== ZNF221, Zinc finger protein 221, Homo sapiens ==

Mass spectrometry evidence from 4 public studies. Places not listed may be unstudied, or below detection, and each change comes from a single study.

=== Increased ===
* human MDA-MB-468 breast cancer cells | CD44 siRNA knockdown vs control | 1.4-fold (n=3)
* human SEM B-cell acute lymphoblastic leukemia cells carrying an auxin-inducible degron on CTCF | CTCF degradation by IAA (48 h) vs untreated | 1.4-fold (n=3)

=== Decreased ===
* human induced pluripotent stem cells differentiated into keratinocytes in culture | day 17 of differentiation vs day 0 | 3-fold (n=5)
* human LM3 hepatocellular carcinoma cells | MALAT1 knockdown vs negative control | quantified only in control (n=3)